## 14 kDa phosphohistidine phosphatase (PHPT1) in Homo sapiens [Q9NRX4] (entries 1 to 245 of 983)

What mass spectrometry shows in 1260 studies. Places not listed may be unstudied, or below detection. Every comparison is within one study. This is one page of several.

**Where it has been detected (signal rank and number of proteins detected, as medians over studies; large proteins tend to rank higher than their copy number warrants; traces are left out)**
  Huh-7 Lunet cells  #61 of 2700 (1 study)
  teratoma  #100 of 3400 (1 study)
  skeletal muscle interstitial fluid  #52 of 380 (1 study)
  iPSC-derived retinal pigment epithelium  #300 of 7600 (1 study)
  high-grade glioma  #270 of 3500 (2 studies, 73 to 460)
  BeWo b30 cells  #300 of 4000 (1 study)
  neurons  #370 of 5800 (1 study)
  2-cell embryo  #390 of 6100 (1 study)
  subplate  #140 of 830 (1 study)
  double-positive cells  #380 of 5800 (1 study)
  LNCaP AI cells  #430 of 6700 (1 study)
  pancreatic neuroendocrine neoplasm  #440 of 7000 (1 study)
  differentiated neural progenitor cells  #410 of 5900 (1 study)
  heart  #350 of 4200 (3 studies, 160 to 860)
  T-ALL cells  #480 of 7500 (1 study)
  type 2 skeletal muscle fibers  #250 of 1900 (1 study)
  oral squamous cell carcinoma tissue  #250 of 1700 (1 study)
  cortical neurons  #280 of 2200 (1 study)
  germinal vesicle oocytes  #470 of 6000 (1 study)
  pancreatic stellate cells  #200 of 1000 (1 study)
  soleus muscle  #420 of 4700 (2 studies, 330 to 510)
  spinal cord  #180 of 820 (1 study)
  epidermis of skin equivalent  #380 of 3700 (1 study)
  skeletal muscle fibers  #310 of 2400 (5 studies, 280 to 490)
  cerebellar white matter  #190 of 890 (1 study)
  neural progenitor cells  #490 of 5700 (5 studies, 250 to 1800)
  SK-BR-3 cells  #440 of 4500 (2 studies, 400 to 480)
  LGG275 astrocytoma cells  #480 of 5300 (1 study)
  retinal pigment epithelium  #570 of 7100 (1 study)
  motor cortex  #380 of 3000 (1 study)
  thoracic aorta  #590 of 6800 (1 study)
  type 1 skeletal muscle fibers  #310 of 1900 (1 study)
  prostate cancer organoids  #600 of 7100 (1 study)
  femoral artery  #440 of 3600 (1 study)
  dorsal subventricular zone  #200 of 770 (1 study)
  colon submucosa/wall  #400 of 3000 (1 study)
  ACH-3P cells  #380 of 2600 (1 study)
  bone marrow mesenchymal progenitor cells  #440 of 3500 (1 study)
  Huh7 xenograft tumor (Homo sapiens with Mus musculus)  #500 of 4400 (1 study)
  circulating osteoprogenitor cells  #410 of 2900 (1 study)
  right ventricle myocardium  #400 of 2600 (1 study)
  left atrium  #580 of 5300 (1 study)
  dorsolateral prefrontal cortex  #420 of 2800 (1 study)
  HEK293T cells (Homo sapiens with Severe acute respiratory syndrome coronavirus 2)  #580 of 5200 (1 study)
  A1847 cells  #530 of 4400 (1 study)
  HMEC-1 cells  #460 of 3300 (1 study)
  iPSC-derived midbrain dopaminergic neurons  #680 of 6800 (2 studies, 530 to 830)
  middle temporal gyrus  #470 of 3200 (1 study)
  lateral ganglionic eminence  #230 of 770 (1 study)
  patient-derived glioblastoma cells  #530 of 4100 (1 study)
  TIG-3 cells  #700 of 6700 (1 study)
  nasal epithelium ALI culture  #560 of 4300 (1 study)
  PANC-1 and stellate cell co-culture  #400 of 2200 (1 study)
  neural stem cell spheroids  #450 of 2600 (1 study)
  cytotrophoblast progenitor cells  #470 of 2900 (1 study)
  left ventricle  #620 of 5000 (5 studies, 410 to 710)
  intestinal epithelial cell monolayers  #650 of 5500 (1 study)
  cultured adipocytes  #680 of 6000 (1 study)
  dermal interstitial fluid  #320 of 1300 (1 study)
  right atrium  #640 of 5200 (2 studies, 580 to 700)
  HEK293A cells  #580 of 4400 (1 study)
  anterior lens capsule  #660 of 5500 (1 study)
  MDA-MB-436 cells  #360 of 1600 (1 study)
  HMC3 cells  #820 of 8100 (2 studies, 560 to 1100)
  interventricular septum  #680 of 5400 (1 study)
  lymph node perfusate  #360 of 1500 (1 study)
  nasal epithelium ALI culture (Homo sapiens with Severe acute respiratory syndrome coronavirus 2)  #610 of 4300 (1 study)
  iPSC-derived myoblasts  #710 of 5700 (1 study)
  lentoid bodies  #890 of 8700 (1 study)
  glioblastoma  #580 of 3600 (7 studies, 120 to 3100)
  SK-N-BE(2)-C cells  #660 of 4700 (1 study)
  monocyte-derived mature dendritic cells (Homo sapiens with Human alphaherpesvirus 2)  #610 of 3900 (1 study)
  iPSC-derived astrocytes (Homo sapiens with JC polyomavirus)  #860 of 7600 (1 study)
  tonsil  #710 of 5000 (1 study)
  muscle-tendon tissue  #550 of 3000 (1 study)
  786-O cells  #350 of 1200 (2 studies, 100 to 600)
  jejunal mucosa  #810 of 6400 (1 study)
  iPSC-derived astrocytes  #850 of 6900 (2 studies, 500 to 1200)
  endothelial colony forming cells  #930 of 8300 (1 study)
  luminal progenitor cells  #780 of 5800 (1 study)
  CD4+ T cells  #750 of 5300 (2 studies, 640 to 850)
  iPSC-derived midbrain progenitor cells  #840 of 6700 (1 study)
  lens  #310 of 880 (2 studies, 260 to 350)
  testicular peritubular cells  #520 of 2600 (2 studies, 440 to 600)
  mature monocyte-derived dendritic cells  #640 of 3800 (1 study)
  podocytes  #520 of 2400 (1 study)
  CA1 region of hippocampus  #770 of 5300 (1 study)
  brain organoids (Homo sapiens with Oropouche virus)  #760 of 5200 (1 study)
  sensorimotor cortex  #600 of 3200 (1 study)
  BT40 cells  #730 of 4600 (1 study)
  MRC-5 cells (Homo sapiens with Simian adenovirus Y25 with Severe acute respiratory syndrome coronavirus 2)  #820 of 5900 (1 study)
  A549-ACE2 cells (Homo sapiens with Severe acute respiratory syndrome-related coronavirus)  #810 of 5700 (1 study)
  entorhinal cortex  #750 of 4800 (1 study)
  H1944 cells  #560 of 2700 (1 study)
  monocyte-derived mature dendritic cells  #690 of 3900 (1 study)
  hTERT RPE-1 cells  #940 of 7100 (3 studies, 790 to 3900)
  vestibular schwannoma  #260 of 530 (1 study)
  lung endothelial cells  #1000 of 8500 (1 study)
  skeletal muscle  #520 of 2100 (17 studies, middle half 270 to 680)
  cardiac endothelial cells  #1000 of 8400 (1 study)
  pancreatic islets  #770 of 4700 (3 studies, 740 to 1700)
  aortic endothelial cells  #880 of 6100 (2 studies, 640 to 1100)
  cerebral organoids  #830 of 5400 (9 studies, middle half 570 to 1300)
  mature monocyte-derived dendritic cells (Homo sapiens with human herpesvirus 1)  #700 of 3800 (1 study)
  pancreatic ductal adenocarcinoma cells  #430 of 1400 (1 study)
  LX-2 cells  #970 of 7300 (2 studies, 830 to 1100)
  OVCAR-8 cells  #880 of 6000 (3 studies, 780 to 2600)
  frontal lobe  #620 of 3000 (1 study)
  lung microvascular endothelial cells  #790 of 4600 (1 study)
  kidney endothelial cells  #1100 of 8500 (1 study)
  mesenchymal stem cells  #920 of 6300 (3 studies, 490 to 3600)
  ovary  #700 of 3600 (2 studies, 530 to 880)
  tear fluid and conjunctival cells  #390 of 1100 (1 study)
  liver endothelial cells  #1100 of 8400 (1 study)
  Flp-In 293 cells  #1000 of 7700 (1 study)
  hepatocyte-like cells  #680 of 3300 (1 study)
  retina  #770 of 4100 (2 studies, 710 to 830)
  striatum  #350 of 840 (1 study)
  adipose-derived stem cells  #670 of 3100 (1 study)
  SK-N-SH cells (Homo sapiens with Severe acute respiratory syndrome coronavirus 2)  #830 of 4600 (1 study)
  synovial fibroblasts  #940 of 6000 (1 study)
  mature monocyte-derived dendritic cells (Homo sapiens with human herpesvirus 2)  #750 of 3800 (1 study)
  monocyte-derived mature dendritic cells (Homo sapiens with Human alphaherpesvirus 1)  #760 of 3900 (1 study)
  jejunal enteroids  #1000 of 6700 (1 study)
  amygdala  #510 of 1700 (1 study)
  hepatic progenitor cells  #720 of 3400 (1 study)
  synovial membrane  #1000 of 7000 (1 study)
  WaGa cells (Homo sapiens with Merkel cell polyomavirus)  #800 of 4200 (1 study)
  tumor  #990 of 6200 (1 study)
  dental pulp  #370 of 870 (1 study)
  CD8+ T cell clones  #670 of 2800 (1 study)
  skin organoid epidermis  #1100 of 7100 (1 study)
  PANC-1 cells  #970 of 5900 (7 studies, 330 to 2000)
  pancreatic β-like cell spheroids  #610 of 2400 (1 study)
  semen  #450 of 1300 (2 studies, 410 to 480)
  urinary bladder  #860 of 4600 (1 study)
  NLF cells  #760 of 3600 (1 study)
  urine  #560 of 2000 (7 studies, 430 to 1000)
  MRC-5 cells  #750 of 3500 (3 studies, 740 to 950)
  skin fibroblasts  #850 of 4400 (7 studies, 560 to 3100)
  blood outgrowth endothelial cells  #1200 of 8300 (1 study)
  pancreatic cancer cell lines  #760 of 3500 (1 study)
  HUVEC-CS cells  #980 of 5900 (1 study)
  EBC-1 cells  #910 of 5000 (2 studies, 690 to 1100)
  bone marrow mesenchymal stromal cells  #990 of 5800 (1 study)
  infrarenal aorta  #630 of 2300 (1 study)
  MUTZ-3 cells  #840 of 4200 (1 study)
  H4 neuroglioma cells  #770 of 3500 (1 study)
  HK-2 cells (Homo sapiens with Severe acute respiratory syndrome coronavirus 2)  #860 of 4300 (1 study)
  mesangial cells  #1100 of 6800 (1 study)
  differentiated SH-SY5Y cells  #480 of 1300 (1 study)
  tear fluid  #680 of 2700 (6 studies, 390 to 920)
  astrocytes (Homo sapiens with Severe acute respiratory syndrome coronavirus 2)  #990 of 5600 (1 study)
  brown adipocytes  #730 of 3100 (1 study)
  breast  #830 of 3900 (4 studies, 36 to 1800)
  epiretinal membrane  #450 of 1200 (1 study)
  left atrial appendage  #630 of 2200 (1 study)
  cardiac organoids  #980 of 5200 (2 studies, 390 to 1600)
  hippocampus  #880 of 4100 (4 studies, 500 to 1300)
  low-grade serous ovarian carcinoma cell lines  #1000 of 5500 (1 study)
  SU-DIPGXIII cells  #700 of 2600 (1 study)
  hESC-derived organoids  #1200 of 7200 (1 study)
  telencephalic organoids  #1100 of 5900 (1 study)
  dental pulp stem cells  #910 of 4400 (1 study)
  HepAD38 cells  #910 of 4400 (1 study)
  brain endothelial cells  #1300 of 8500 (1 study)
  HFF-1 cells (Homo sapiens with Monkeypox virus)  #760 of 3000 (1 study)
  PeTa cells  #850 of 3700 (1 study)
  tumor interstitial fluid  #670 of 2200 (1 study)
  Hs68 cells  #480 of 1200 (1 study)
  CD34+ hematopoietic stem/progenitor cells  #1200 of 7000 (1 study)
  choroid plexus organoids  #1100 of 6300 (1 study)
  BT-474 cells  #1100 of 6100 (3 studies, 880 to 2100)
  mammary xenograft tumor (Homo sapiens with Mus musculus)  #1300 of 8100 (1 study)
  QBI-293 cells  #1200 of 7000 (1 study)
  kidney organoids  #890 of 3800 (2 studies, 470 to 1300)
  pancreatic tumor  #1000 of 5100 (4 studies, 310 to 1500)
  blood  #670 of 2200 (2 studies, 620 to 720)
  NBL-S cells  #900 of 3900 (1 study)
  Tig120 fibroblasts  #850 of 3500 (1 study)
  WPMY-1 cells  #810 of 3100 (1 study)
  H9 embryonic stem cells  #990 of 4600 (1 study)
  red blood cells  #400 of 760 (3 studies, 160 to 420)
  OKF6/TERT1 cells  #950 of 4100 (1 study)
  melanoma tumor  #770 of 2700 (1 study)
  BEAS-2B cells  #1100 of 5100 (2 studies, 410 to 1700)
  brainstem organoids  #810 of 3000 (1 study)
  heart left ventricle  #820 of 3100 (5 studies, 610 to 1500)
  QH cells  #880 of 3500 (1 study)
  visceral adipose tissue  #670 of 2000 (2 studies, 460 to 880)
  MCF-7 cells  #1000 of 4400 (32 studies, middle half 680 to 1700)
  dermal fibroblasts  #1100 of 5300 (8 studies, middle half 920 to 1800)
  pericytes (Homo sapiens with Severe acute respiratory syndrome coronavirus 2)  #1200 of 6500 (1 study)
  articular chondrocytes  #1300 of 7200 (1 study)
  carotid artery  #710 of 2200 (1 study)
  HT-1080 cells  #1200 of 6600 (4 studies, 830 to 5700)
  sperm  #1000 of 4500 (6 studies, 550 to 1900)
  Huh7 cells  #1300 of 6900 (13 studies, middle half 630 to 2300)
  colon cancer cells  #1200 of 6100 (1 study)
  iPSC-derived neuronal cells  #1300 of 7600 (1 study)
  lymph node  #690 of 2000 (1 study)
  cerebellar cortex  #520 of 1100 (2 studies, 180 to 860)
  diffuse intrinsic pontine glioma cells  #790 of 2600 (1 study)
  seminal plasma  #430 of 780 (1 study)
  jejunal enterocytes  #1200 of 6200 (1 study)
  skeletal muscle myotubes  #910 of 3400 (2 studies, 230 to 1600)
  ReN-derived astrocytes  #750 of 2300 (1 study)
  Ewing sarcoma cells  #1300 of 7300 (1 study)
  myoblasts  #810 of 2700 (2 studies, 770 to 840)
  pancreas  #790 of 2600 (7 studies, 200 to 4100)
  HGEK-16 gingival keratinocytes (Homo sapiens with Aggregatibacter aphrophilus with Aggregatibacter actinomycetemcomitans)  #900 of 3300 (1 study)
  BE(2)-C cells  #1200 of 5400 (2 studies, 330 to 2000)
  HPAC cells  #780 of 2400 (3 studies, 570 to 1200)
  A549 cells (Homo sapiens with Severe acute respiratory syndrome coronavirus 2)  #1000 of 4100 (4 studies, 710 to 1400)
  microglia  #1400 of 7200 (1 study)
  HepaRG cells  #750 of 2200 (2 studies, 530 to 960)
  ovarian tumor  #1400 of 7300 (3 studies, 1200 to 2400)
  colorectal cancer organoids  #1300 of 6200 (3 studies, 320 to 1500)
  astrocytes (Homo sapiens with Human immunodeficiency virus 1 with Severe acute respiratory syndrome coronavirus 2)  #1200 of 5600 (1 study)
  OCI-AML3 cells  #1100 of 4300 (3 studies, 890 to 1400)
  enteroids  #1300 of 6300 (1 study)
  cerebral cortex  #1100 of 4600 (6 studies, 190 to 1800)
  MOLT-4 cells  #1200 of 5600 (2 studies, 790 to 1600)
  A549 cells  #1300 of 6200 (27 studies, middle half 820 to 1900)
  glioblastoma tumor  #900 of 3100 (1 study)
  pericytes (Homo sapiens with Human immunodeficiency virus 1 with Severe acute respiratory syndrome coronavirus 2)  #1300 of 6500 (1 study)
  HCC1937 cells  #1000 of 4100 (1 study)
  sonicate fluid  #700 of 1900 (2 studies, 230 to 1200)
  bronchial epithelial cells (Homo sapiens with Severe acute respiratory syndrome-related coronavirus)  #1200 of 5400 (1 study)
  intestine  #750 of 2200 (1 study)
  aortic valve  #1000 of 3800 (1 study)
  prefrontal cortex  #1200 of 5100 (2 studies, 610 to 1700)
  myoblasts (Homo sapiens with Zika virus)  #940 of 3300 (1 study)
  Huh7 cells (Homo sapiens with Poliovirus)  #690 of 1800 (1 study)
  skin tumor  #1300 of 6500 (1 study)
  cortical organoids  #1100 of 4800 (5 studies, 370 to 2100)
  iPSC-derived podocytes  #960 of 3400 (1 study)
  pluripotent stem cell-derived neurons  #1000 of 4100 (1 study)
  induced regulatory T cells  #980 of 3500 (1 study)
  BLM cells  #1500 of 7700 (1 study)
  Huh7 cells (Homo sapiens with Dengue virus)  #710 of 1800 (1 study)
  OCI cells  #890 of 2900 (1 study)
  induced neurons  #1300 of 5900 (5 studies, 1100 to 2600)
  alveolar type 2 epithelial cells  #850 of 2600 (1 study)
  cardiac fibroblasts  #950 of 3200 (2 studies, 680 to 1200)